# SLC20A1 (Sodium-dependent phosphate transporter 1) in Homo sapiens (entries 1 to 198 of 396)

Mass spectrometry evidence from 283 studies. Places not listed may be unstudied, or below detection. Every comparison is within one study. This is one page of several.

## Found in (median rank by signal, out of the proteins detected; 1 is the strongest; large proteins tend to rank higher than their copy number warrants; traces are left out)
* bone marrow mesenchymal stem cells | #1300 of 7100 (1 study)
* renal proximal tubular epithelial cells | #1300 of 7500 (1 study)
* renal proximal tubular epithelial cells (Homo sapiens with BK polyomavirus) | #1400 of 7500 (1 study)
* cholangiocytes | #1600 of 7500 (1 study)
* U-87 MG cells | #1900 of 7900 (2 studies, 1700 to 2100)
* 1321N1 cells | #2300 of 11000 (1 study)
* MD55A3 cells | #2000 of 7700 (1 study)
* giant cell tumor of bone cells | #2100 of 7000 (1 study)
* MCF10A cells | #2100 of 7300 (4 studies, 2100 to 4100)
* JHOC-5 cells | #2100 of 6900 (2 studies, 1600 to 2600)
* HT-1080 cells | #2100 of 6600 (4 studies, 1300 to 2500)
* SK-MEL-147 cells | #2300 of 8000 (1 study)
* liver sinusoidal endothelial cells | #2200 of 6800 (1 study)
* A431 cells | #2400 of 8000 (2 studies, 1600 to 3200)
* IMR-90 cells | #2400 of 7500 (1 study)
* SK-MEL-28 cells | #3100 of 11000 (1 study)
* T cells | #2200 of 5100 (1 study)
* DKFZ-BT40 cells | #2300 of 5600 (1 study)
* 451Lu cells | #2000 of 4000 (1 study)
* BLM cells | #2800 of 7700 (1 study)
* A549-ACE2 cells (Homo sapiens with Severe acute respiratory syndrome-related coronavirus) | #2400 of 5700 (1 study)
* iPSC-derived macrophages | #3100 of 9100 (1 study)
* N/TERT-1 keratinocytes | #2700 of 6900 (1 study)
* SNU-C5 cells (Homo sapiens with Escherichia coli) | #3100 of 9100 (1 study)
* A549-ACE2 cells | #2400 of 5700 (1 study)
* MelJuSo cells | #2700 of 6700 (1 study)
* hepatic stellate cells | #2700 of 6400 (1 study)
* THP-1 macrophages | #2600 of 6000 (2 studies, 2300 to 2900)
* keratinocytes | #2300 of 4500 (2 studies, 1800 to 2800)
* SNU-C5 cells | #3000 of 8000 (1 study)
* A375R cells | #2600 of 5600 (1 study)
* THP-1 macrophages (Homo sapiens with Vaccinia virus) | #2900 of 7200 (1 study)
* A549-ACE2 cells (Homo sapiens with Severe acute respiratory syndrome coronavirus 2) | #2600 of 5700 (1 study)
* foreskin fibroblasts | #3100 of 7200 (1 study)
* MEG-01 cells | #3100 of 7300 (2 studies, 1600 to 4600)
* EA.hy926 cells | #3200 of 7900 (2 studies, 3100 to 3300)
* kidney | #2900 of 6400 (1 study)
* A375 cells | #2900 of 6200 (9 studies, middle half 2500 to 3400)
* SiHa cells (Homo sapiens with Human papillomavirus type 16) | #2300 of 3900 (1 study)
* MIA PaCa-2 cells | #3000 of 6500 (6 studies, 2600 to 4500)
* Ewing sarcoma cells | #3200 of 7300 (1 study)
* RPE1 cells | #2800 of 5100 (2 studies, 1600 to 3900)
* 293T cells | #3400 of 7600 (1 study)
* 293T cells (Homo sapiens with Severe acute respiratory syndrome coronavirus 2) | #3400 of 7600 (1 study)
* Huh7 cells | #3400 of 7600 (5 studies, 3000 to 6400)
* SIG-M5 cells | #3000 of 5800 (1 study)
* pancreatic cancer cells | #3300 of 7000 (2 studies, 2800 to 3800)
* MDA-MB-231-LM2 cells | #3000 of 5600 (1 study)
* Huh7 cells (Homo sapiens with Severe acute respiratory syndrome coronavirus 2) | #3500 of 7600 (1 study)
* LM2 cells | #3400 of 7400 (1 study)
* KM12SM cells | #3300 of 6700 (1 study)
* fibroblasts | #3500 of 7600 (1 study)
* SU.86.86 cells | #3600 of 7900 (1 study)
* PSN1 cells | #3800 of 8900 (1 study)
* osteosarcoma cells | #3400 of 7100 (1 study)
* A2780 cells | #3200 of 6300 (2 studies, 2500 to 4000)
* MDA-MB-231 cells | #3300 of 6700 (8 studies, middle half 2700 to 4300)
* aortic smooth muscle cells | #3000 of 5300 (1 study)
* BT40 cells | #2800 of 4600 (1 study)
* PC-3 cells | #3600 of 7500 (4 studies, 3200 to 4300)
* COR-L24 cells | #3900 of 8500 (1 study)
* kidney tubular epithelial cells | #4100 of 9200 (1 study)
* WM239A cells | #3600 of 7200 (1 study)
* LM3 cells | #3100 of 5300 (1 study)
* HEK293 cells | #3900 of 8200 (6 studies, 1500 to 7100)
* SCC13 cells | #2900 of 4400 (1 study)
* NCI-H660 cells | #4300 of 9500 (1 study)
* tumor pericytes | #3300 of 5600 (1 study)
* MRC-5 cells (Homo sapiens with Simian adenovirus Y25 with Severe acute respiratory syndrome coronavirus 2) | #3400 of 5900 (1 study)
* SW480 cells | #3800 of 7400 (4 studies, 2600 to 5500)
* ES-2 cells | #3100 of 4800 (1 study)
* OCI-AML2 cells | #3500 of 6100 (1 study)
* CD4+ T cells | #4000 of 7700 (2 studies, 2800 to 5200)
* SW1990 cells | #3800 of 7000 (1 study)
* urothelial cells (Homo sapiens with BK polyomavirus) | #4000 of 7500 (1 study)
* urothelial cells | #3900 of 7500 (1 study)
* embryoid bodies | #3900 of 7200 (1 study)
* microglia | #3900 of 7200 (1 study)
* DU145 cells | #3600 of 6200 (2 studies, 3100 to 4100)
* Merkel cell carcinoma xenograft tumor (Homo sapiens with Mus musculus) | #4800 of 11000 (1 study)
* hTERT RPE-1 cells | #3900 of 7100 (3 studies, 1600 to 4200)
* GAMG cells | #4000 of 7400 (1 study)
* BT-549 cells | #4000 of 7500 (1 study)
* SK-MEL-2 cells | #3800 of 6600 (1 study)
* LX-2 cells | #4000 of 7300 (2 studies, 3000 to 5000)
* U2OS cells | #4100 of 7600 (7 studies, 1900 to 5000)
* THP-1 cells | #3700 of 6100 (1 study)
* KM12C cells | #3900 of 6800 (1 study)
* NB1 cells | #4300 of 8300 (2 studies, 3800 to 4800)
* HCT116 cells | #4100 of 7400 (11 studies, middle half 3400 to 4700)
* NB4 cells | #3700 of 6000 (1 study)
* NCI-H1975 cells | #4300 of 7900 (1 study)
* HPAC cells | #3800 of 6100 (1 study)
* lymphoma cell lines | #4600 of 9100 (1 study)
* EGI-1 cells | #3700 of 5800 (1 study)
* OV231 cells | #4100 of 7200 (1 study)
* osteoblasts | #4100 of 7100 (1 study)
* A673 cells | #3900 of 6300 (1 study)
* colon organoids | #4200 of 7400 (1 study)
* CD8+ CAR-T cells | #3900 of 6400 (1 study)
* HAP1 cells | #4500 of 8400 (3 studies, 4000 to 5000)
* MOLM-13 cells | #4200 of 7600 (2 studies, 3800 to 4700)
* PANC-1 cells | #4400 of 8200 (2 studies, 3700 to 5200)
* embryonic stem cells | #4700 of 9000 (3 studies, 4600 to 4700)
* induced pluripotent stem cells | #4200 of 7500 (4 studies, 3100 to 5400)
* HEK293T cells | #4200 of 7200 (10 studies, middle half 3200 to 4800)
* U-937 cells | #3800 of 5800 (1 study)
* MM6 cells | #3800 of 5900 (1 study)
* fibroblasts (Homo sapiens with Human betaherpesvirus 5) | #4200 of 6900 (1 study)
* DKFZ-BT66 cells | #3800 of 5700 (1 study)
* NCI-H2030 cells | #4500 of 7900 (1 study)
* MV4-11 cells | #4400 of 7700 (2 studies, 3100 to 5800)
* K562 cells | #4400 of 7400 (10 studies, middle half 3300 to 5000)
* intestinal organoid monolayers (Homo sapiens with microbial community) | #4100 of 6300 (1 study)
* TIG-3 cells | #4200 of 6700 (1 study)
* MRC-5 cells | #4000 of 5900 (1 study)
* RS4;11 cells | #4000 of 5800 (1 study)
* HL-60 cells | #3900 of 5700 (1 study)
* Ramos cells | #4300 of 6800 (1 study)
* AsPC-1 cells | #4300 of 6700 (1 study)
* LS174T cells | #4100 of 6000 (1 study)
* A549 cells | #4600 of 7500 (10 studies, middle half 4200 to 5500)
* D283 Med cells | #5300 of 9600 (1 study)
* KG-1a cells | #4200 of 6000 (1 study)
* OV81.2 cells | #4600 of 7200 (1 study)
* BE(2)-C cells | #4700 of 7400 (1 study)
* melanoma cells | #4700 of 7400 (1 study)
* MCF7 cells | #4600 of 7200 (2 studies, 4500 to 4800)
* DLD-1 cells | #5300 of 9300 (2 studies, 4600 to 6000)
* NCI-H1568 cells | #4600 of 7200 (1 study)
* SEM cells | #5000 of 8100 (1 study)
* LPS141 cells | #4500 of 6600 (1 study)
* RKO cells | #4700 of 7200 (2 studies, 4500 to 4900)
* SW620 cells | #4800 of 7300 (2 studies, 4200 to 5300)
* Jurkat cells | #5200 of 8800 (2 studies, 4700 to 5800)
* KBM-7 cells | #4800 of 7500 (1 study)
* JJN-3 cells | #5100 of 8400 (1 study)
* umbilical vein endothelial cells | #4600 of 6700 (1 study)
* HaCaT cells | #5300 of 9000 (2 studies, 5100 to 5500)
* OCI-Ly1 cells | #5000 of 7900 (1 study)
* T24 cells | #5000 of 7700 (2 studies, 3800 to 6200)
* HT-29 cells | #4900 of 7500 (3 studies, 4600 to 5700)
* cultured breast cell line | #4800 of 6900 (1 study)
* HepG2 cells | #5200 of 8200 (5 studies, 2100 to 5700)
* TT cells | #5200 of 8100 (1 study)
* EBC-1 cells | #4900 of 7100 (1 study)
* trophectoderm-like cells | #5400 of 8600 (1 study)
* placenta barrier model | #5000 of 7200 (1 study)
* valve interstitial cells | #5200 of 7600 (1 study)
* RC-K8 cells | #5300 of 7800 (1 study)
* NALM-6 cells | #5400 of 8100 (1 study)
* T-REx-293 cells | #5700 of 8900 (1 study)
* SH-SY5Y cells | #5900 of 9400 (3 studies, 3900 to 5900)
* LS180 cells | #7600 of 11000 (1 study)

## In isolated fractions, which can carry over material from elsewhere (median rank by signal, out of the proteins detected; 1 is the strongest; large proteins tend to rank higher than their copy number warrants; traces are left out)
* MIA PaCa-2 cells, cell surface | #83 of 1300 (1 study)
* T128 cells, cell surface | #160 of 2800 (1 study)
* KOPN-8 cells, cell surface | #150 of 2100 (1 study)
* PANC-1 cells, cell surface | #150 of 1400 (1 study)
* SEM cells, cell surface | #190 of 2400 (1 study)
* TOM-1 cells, cell surface | #230 of 2300 (1 study)
* EBV B lymphoblastoid cells, cell surface | #250 of 2700 (1 study)
* SUP-B15 cells, cell surface | #250 of 2300 (1 study)
* K562 cells, lysosomal insoluble fraction | #350 of 3600 (1 study)
* B-ALL cell lines, cell surface | #160 of 750 (1 study)
* REH cells, cell surface | #320 of 2300 (1 study)
* BV-173 cells, cell surface | #340 of 2500 (1 study)
* ARH-77 cells, cell surface | #360 of 2500 (1 study)
* RS4;11 cells, cell surface | #380 of 2600 (1 study)
* HaCaT cells, cell surface | #260 of 1100 (1 study)
* BJAB cells, cell surface | #250 of 940 (1 study)
* OVCAR-8 cells, cell surface | #340 of 1300 (1 study)
* pancreatic stellate cells, cell surface | #410 of 1800 (1 study)
* A549 cells, early endosomes (Homo sapiens with Influenza A virus) | #880 of 7400 (1 study)
* K562 cells, extracellular vesicles | #350 of 1200 (1 study)
* MDA-MB-231 cells, extracellular vesicles | #470 of 1800 (2 studies, 440 to 510)
* HF-TERT fibroblasts, cell surface (Homo sapiens with human cytomegalovirus) | #460 of 1700 (1 study)
* plasma cells, cell surface | #690 of 3500 (1 study)
* N/TERT keratinocytes, cell surface | #630 of 2800 (1 study)
* HEK293T cells, extracellular vesicles | #570 of 2100 (3 studies, 440 to 580)
* BEL-1 cells, cell surface | #600 of 2300 (1 study)
* A549 cells, late endosomes (Homo sapiens with Influenza A virus) | #1200 of 7200 (1 study)
* K562 cells, lysosomes | #870 of 3700 (1 study)
* L363 cells, cell surface | #810 of 3000 (1 study)
* HEK293T cells, lysosomes | #780 of 2700 (1 study)
* PNT2 cells, membranes | #890 of 3000 (1 study)
* NBL-S cells, plasma membrane | #1400 of 4800 (1 study)
* IMR-90 cells, insoluble fraction | #2000 of 7300 (1 study)

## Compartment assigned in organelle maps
* plasma membrane | MRC-5 cells, fibroblasts, HFFF2 cells, HEK293 cells, iNeurons

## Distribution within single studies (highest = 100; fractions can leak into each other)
* pleura cancer cell lines 100, skin cancer cell lines 83, pancreas cancer cell lines 79, central nervous system cancer cell lines 78, down to kidney cancer cell lines 31
* BT-549 cells 100, HCC1954 cells 23, HCC1937 cells 22, HCC1187 cells 16, down to MCF7 cells 14
* BT-549 cells 100, MDA-MB-231 cells 33, MDA-MB-453 cells 24, SUM185PE cells 22, down to HCC1599 cells 20
* liver sinusoidal endothelial cells 100, hepatic stellate cells 98, hepatocytes 7
* KOPN-8 cells cell surface 100, SEM cells cell surface 85, TOM-1 cells cell surface 85, EBV B lymphoblastoid cells cell surface 61, down to BEL-1 cells cell surface 11
* MV4-11 cells 100, SIG-M5 cells 95, OCI-AML2 cells 73, THP-1 cells 65, down to EOL-1 cells 16
* SK-MEL-1 cells 100, A375 cells 65, G-361 cells 61, SK-MEL-3 cells 29, down to RPMI-7951 cells 18
* SU.86.86 cells 100, COR-L24 cells 92, TT cells 33, KYSE-270 cells 22
* PNT2 cells membranes 100, Caco-2 cells membranes 36
* fractions of trophectoderm stem cells: extracellular vesicles 100